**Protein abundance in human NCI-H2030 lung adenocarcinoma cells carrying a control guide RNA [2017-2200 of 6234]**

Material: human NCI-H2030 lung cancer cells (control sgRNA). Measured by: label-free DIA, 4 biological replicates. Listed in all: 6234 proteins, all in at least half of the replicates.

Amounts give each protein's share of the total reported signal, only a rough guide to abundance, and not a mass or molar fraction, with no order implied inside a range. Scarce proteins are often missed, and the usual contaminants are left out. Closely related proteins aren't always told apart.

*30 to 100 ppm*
• AAMP, Angio-associated migratory cell protein [Q13685]
• ABI1, Abl interactor 1 [Q8IZP0]
• ACACB/ACACA, Acetyl-CoA carboxylase 2 [O00763]
• ACAD9, Complex I assembly factor ACAD9, mitochondrial [Q9H845]
• ACTL6A, Actin-like protein 6A [O96019]
• AKAP10, A-kinase anchor protein 10, mitochondrial [O43572]
• AP3S1, AP-3 complex subunit sigma-1 [Q92572]
• ARL6IP1, ADP-ribosylation factor-like protein 6-interacting protein 1 [Q15041]
• ASCC3, Activating signal cointegrator 1 complex subunit 3 [Q8N3C0]
• ATAD3A, ATPase family AAA domain-containing protein 3A [Q9NVI7]
• ATRAID, All-trans retinoic acid-induced differentiation factor [Q6UW56]
• BIRC6, Dual E2 ubiquitin-conjugating enzyme/E3 ubiquitin-protein ligase BIRC6 [Q9NR09]
• BOLA3, BolA-like protein 3 [Q53S33]
• BROX, BRO1 domain-containing protein BROX [Q5VW32]
• CALHM5, Calcium homeostasis modulator protein 5 [Q8N5C1]
• CAT, Catalase [P04040]
• CAVIN2, Caveolae-associated protein 2 [O95810]
• CD59, CD59 glycoprotein [P13987]
• CD63, CD63 antigen [P08962]
• CDK6, Cyclin-dependent kinase 6 [Q00534]
• CHLSN, Protein cholesin [Q9BRJ6]
• CHST14, Carbohydrate sulfotransferase 14 [Q8NCH0]
• CIAO1, Probable cytosolic iron-sulfur protein assembly protein CIAO1 [O76071]
• CKS1B, Cyclin-dependent kinases regulatory subunit 1 [P61024]
• CLIP1, CAP-Gly domain-containing linker protein 1 [P30622]
• CLPTM1L, Lipid scramblase CLPTM1L [Q96KA5]
• CLPX, ATP-dependent clpX-like chaperone, mitochondrial [O76031]
• COASY, Bifunctional coenzyme A synthase [Q13057]
• COX7A2L, Cytochrome c oxidase subunit 7A2-like, mitochondrial [O14548]
• CPSF3, Cleavage and polyadenylation specificity factor subunit 3 [Q9UKF6]
• CRK, Adapter molecule crk [P46108]
• CRNKL1, Crooked neck-like protein 1 [Q9BZJ0]
• CTNNA1, Catenin alpha-1 [P35221]
• CUL1, Cullin-1 [Q13616]
• CWC27, Spliceosome-associated protein CWC27 homolog [Q6UX04]
• DDX52, Probable ATP-dependent RNA helicase DDX52 [Q9Y2R4]
• DLGAP5, Disks large-associated protein 5 [Q15398]
• DNAJC2, DnaJ homolog subfamily C member 2 [Q99543]
• DNAJC9, DnaJ homolog subfamily C member 9 [Q8WXX5]
• DRG2, Developmentally-regulated GTP-binding protein 2 [P55039]
• EBP, 3-beta-hydroxysteroid-Delta(8),Delta(7)-isomerase [Q15125]
• ECPAS, Proteasome adapter and scaffold protein ECM29 [Q5VYK3]
• EHD4, EH domain-containing protein 4 [Q9H223]
• EIF2B3, Translation initiation factor eIF2B subunit gamma [Q9NR50]
• ELAC2, Zinc phosphodiesterase ELAC protein 2 [Q9BQ52]
• ELP3, Elongator complex protein 3 [Q9H9T3]
• EPB41L1, Band 4.1-like protein 1 [Q9H4G0]
• EPS15L1, Epidermal growth factor receptor substrate 15-like 1 [Q9UBC2]
• EXD2, Exonuclease 3'-5' domain-containing protein 2 [Q9NVH0]
• F8, Coagulation factor VIII [P00451]
• FAF1, FAS-associated factor 1 [Q9UNN5]
• FAHD1, Oxaloacetate tautomerase FAHD1, mitochondrial [Q6P587]
• FAM3C, Protein FAM3C [Q92520]
• FLAD1, FAD synthase [Q8NFF5]
• FLOT1, Flotillin-1 [O75955]
• GAPVD1, GTPase-activating protein and VPS9 domain-containing protein 1 [Q14C86]
• GEMIN5, Gem-associated protein 5 [Q8TEQ6]
• GMPPB, Mannose-1-phosphate guanylyltransferase catalytic subunit beta [Q9Y5P6]
• GNAO1, Guanine nucleotide-binding protein G(o) subunit alpha [P09471]
• GOLGA5, Golgin subfamily A member 5 [Q8TBA6]
• HACD2, Very-long-chain (3R)-3-hydroxyacyl-CoA dehydratase 2 [Q6Y1H2]
• HDAC2, Histone deacetylase 2 [Q92769]
• HEBP1, Heme-binding protein 1 [Q9NRV9]
• HSDL1, Inactive hydroxysteroid dehydrogenase-like protein 1 [Q3SXM5]
• HSPA14, Heat shock 70 kDa protein 14 [Q0VDF9]
• HUWE1, E3 ubiquitin-protein ligase HUWE1 [Q7Z6Z7]
• IMP3, U3 small nucleolar ribonucleoprotein protein IMP3 [Q9NV31]
• IMP4, U3 small nucleolar ribonucleoprotein protein IMP4 [Q96G21]
• INTS1, Integrator complex subunit 1 [Q8N201]
• ISG15, Ubiquitin-like protein ISG15 [P05161]
• ITGB5, Integrin beta-5 [P18084]
• LAMB1, Laminin subunit beta-1 [P07942]
• LAS1L, Ribosomal biogenesis protein LAS1L [Q9Y4W2]
• LHPP, Phospholysine phosphohistidine inorganic pyrophosphate phosphatase [Q9H008]
• LSM14A, Protein LSM14 homolog A [Q8ND56]
• LSM2, U6 snRNA-associated Sm-like protein LSm2 [Q9Y333]
• LUZP1, Leucine zipper protein 1 [Q86V48]
• LYAR, Cell growth-regulating nucleolar protein [Q9NX58]
• MAP2K2, Dual specificity mitogen-activated protein kinase kinase 2 [P36507]
• MAPRE3, Microtubule-associated protein RP/EB family member 3 [Q9UPY8]
• MPI, Mannose-6-phosphate isomerase [P34949]
• MRPL23, Large ribosomal subunit protein uL23m [Q16540]
• MRPL24, Large ribosomal subunit protein uL24m [Q96A35]
• MRPL39, Large ribosomal subunit protein mL39 [Q9NYK5]
• MRPL44, Large ribosomal subunit protein mL44 [Q9H9J2]
• MRPS2, Small ribosomal subunit protein uS2m [Q9Y399]
• MRPS22, Small ribosomal subunit protein mS22 [P82650]
• MRPS26, Small ribosomal subunit protein mS26 [Q9BYN8]
• MRPS28, Small ribosomal subunit protein bS1m [Q9Y2Q9]
• MRPS30, Large ribosomal subunit protein mL65 [Q9NP92]
• MRPS31, Small ribosomal subunit protein mS31 [Q92665]
• MRPS6, Small ribosomal subunit protein bS6m [P82932]
• MT-ND4, NADH-ubiquinone oxidoreductase chain 4 [P03905]
• MTX2, Metaxin-2 [O75431]
• MYL6B, Myosin light chain 6B [P14649]
• NAGK, N-acetyl-D-glucosamine kinase [Q9UJ70]
• NAT10, RNA cytidine acetyltransferase [Q9H0A0]
• NCAPH, Condensin complex subunit 2 [Q15003]
• NDUFA6, NADH dehydrogenase [ubiquinone] 1 alpha subcomplex subunit 6 [P56556]
• NDUFAF4, NADH dehydrogenase [ubiquinone] 1 alpha subcomplex assembly factor 4 [Q9P032]
• NDUFS8, NADH dehydrogenase [ubiquinone] iron-sulfur protein 8, mitochondrial [O00217]
• NEDD4/NEDD4L, E3 ubiquitin-protein ligase NEDD4 [P46934]
• NMT2, Glycylpeptide N-tetradecanoyltransferase 2 [O60551]
• NOL3, Nucleolar protein 3 [O60936]
• NOP10, H/ACA ribonucleoprotein complex subunit 3 [Q9NPE3]
• NRAS, GTPase NRas [P01111]
• NUMB, Protein numb homolog [P49757]
• NUP107, Nuclear pore complex protein Nup107 [P57740]
• NUP133, Nuclear pore complex protein Nup133 [Q8WUM0]
• ORMDL3, ORM1-like protein 3 [Q8N138]
• OXSR1, Serine/threonine-protein kinase OSR1 [O95747]
• PBXIP1, Pre-B-cell leukemia transcription factor-interacting protein 1 [Q96AQ6]
• PCNP, PEST proteolytic signal-containing nuclear protein [Q8WW12]
• PCYT2, Ethanolamine-phosphate cytidylyltransferase [Q99447]
• PDE12, 2',5'-phosphodiesterase 12 [Q6L8Q7]
• PDIA5, Protein disulfide-isomerase A5 [Q14554]
• PDLIM7, PDZ and LIM domain protein 7 [Q9NR12]
• PFDN4, Prefoldin subunit 4 [Q9NQP4]
• PGK2, Phosphoglycerate kinase 2 [P07205]
• PIN1, Peptidyl-prolyl cis-trans isomerase NIMA-interacting 1 [Q13526]
• PLA2G4A, Cytosolic phospholipase A2 [P47712]
• PLAA, Phospholipase A-2-activating protein [Q9Y263]
• PM20D2, Xaa-Arg dipeptidase [Q8IYS1]
• PNPO, Pyridoxine-5'-phosphate oxidase [Q9NVS9]
• POLDIP3, Polymerase delta-interacting protein 3 [Q9BY77]
• PPAT, Amidophosphoribosyltransferase [Q06203]
• PPID, Peptidyl-prolyl cis-trans isomerase D [Q08752]
• PPIL3, Peptidyl-prolyl cis-trans isomerase-like 3 [Q9H2H8]
• PPP1R18, Phostensin [Q6NYC8]
• PPP1R7, Protein phosphatase 1 regulatory subunit 7 [Q15435]
• PSME4, Proteasome activator complex subunit 4 [Q14997]
• PTCD3, Small ribosomal subunit protein mS39 [Q96EY7]
• PTPN6, Tyrosine-protein phosphatase non-receptor type 6 [P29350]
• PTRH2, Peptidyl-tRNA hydrolase 2, mitochondrial [Q9Y3E5]
• PTRHD1, Putative peptidyl-tRNA hydrolase PTRHD1 [Q6GMV3]
• PURB, Transcriptional regulator protein Pur-beta [Q96QR8]
• RAB11A, Ras-related protein Rab-11A [P62491]
• RABGGTA, Geranylgeranyl transferase type-2 subunit alpha [Q92696]
• RAE1, mRNA export factor RAE1 [P78406]
• RALYL, RNA-binding Raly-like protein [Q86SE5]
• RAVER1, Ribonucleoprotein PTB-binding 1 [Q8IY67]
• RBM42, RNA-binding protein 42 [Q9BTD8]
• RCN1, Reticulocalbin-1 [Q15293]
• RDH14, Retinol dehydrogenase 14 [Q9HBH5]
• RELA, Transcription factor p65 [Q04206]
• RFC5, Replication factor C subunit 5 [P40937]
• RPP30, Ribonuclease P protein subunit p30 [P78346]
• SCAMP2, Secretory carrier-associated membrane protein 2 [O15127]
• SDHC, Succinate dehydrogenase cytochrome b560 subunit, mitochondrial [Q99643]
• SEC62, Translocation protein SEC62 [Q99442]
• SF3B5, Splicing factor 3B subunit 5 [Q9BWJ5]
• SLC25A22, Mitochondrial glutamate carrier 1 [Q9H936]
• SLC35A4, SLC35A4 upstream open reading frame protein [L0R6Q1]
• SMAP1, Stromal membrane-associated protein 1 [Q8IYB5]
• SMARCE1, SWI/SNF-related matrix-associated actin-dependent regulator of chromatin subfamily E member 1 [Q969G3]
• SNAP29, Synaptosomal-associated protein 29 [O95721]
• SNW1, SNW domain-containing protein 1 [Q13573]
• SPAG7, Sperm-associated antigen 7 [O75391]
• STX4, Syntaxin-4 [Q12846]
• SYAP1, Synapse-associated protein 1 [Q96A49]
• SYPL1, Synaptophysin-like protein 1 [Q16563]
• TBL3, Transducin beta-like protein 3 [Q12788]
• TM9SF2, Transmembrane 9 superfamily member 2 [Q99805]
• TMEM167A, Protein kish-A [Q8TBQ9]
• TMPO, Lamina-associated polypeptide 2, isoform alpha [P42166]
• TMSB10, Thymosin beta-10 [P63313]
• TNRC6B, Trinucleotide repeat-containing gene 6B protein [Q9UPQ9]
• TRIQK, Triple QxxK/R motif-containing protein [Q629K1]
• TSPYL1, Testis-specific Y-encoded-like protein 1 [Q9H0U9]
• TSR1, Pre-rRNA-processing protein TSR1 homolog [Q2NL82]
• UBE2Z, Ubiquitin-conjugating enzyme E2 Z [Q9H832]
• UBXN4, UBX domain-containing protein 4 [Q92575]
• UCK2, Uridine-cytidine kinase 2 [Q9BZX2]
• UMPS, Uridine 5'-monophosphate synthase [P11172]
• URB1, Nucleolar pre-ribosomal-associated protein 1 [O60287]
• UTP3, Something about silencing protein 10 [Q9NQZ2]
• VAMP3, Vesicle-associated membrane protein 3 [Q15836]
• WASF2, Actin-binding protein WASF2 [Q9Y6W5]
• WDR82, WD repeat-containing protein 82 [Q6UXN9]
• XPOT, Exportin-T [O43592]
• YIPF3, Protein YIPF3 [Q9GZM5]
• ZC3H18, Zinc finger CCCH domain-containing protein 18 [Q86VM9]
• ZMPSTE24, CAAX prenyl protease 1 homolog [O75844]
• ZNF638, Zinc finger protein 638 [Q14966]